Title: Chlorocebus sabaeus SKA2 SKA2 domain-containing protein

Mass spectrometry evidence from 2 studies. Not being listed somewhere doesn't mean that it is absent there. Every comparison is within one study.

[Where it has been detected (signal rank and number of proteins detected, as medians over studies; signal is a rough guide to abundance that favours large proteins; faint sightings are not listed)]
- Vero E6 cells; rank 3400 of 6100 (1 study)
- Vero E6 cells (Chlorocebus sabaeus with Severe acute respiratory syndrome coronavirus 2); rank 4100 of 6100 (1 study)
- COS-7 cells; rank 5000 of 7900 (1 study)

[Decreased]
- Vero E6 African green monkey kidney cells | SARS-CoV-2 infection (24 h) vs mock | 1.4× (n=3)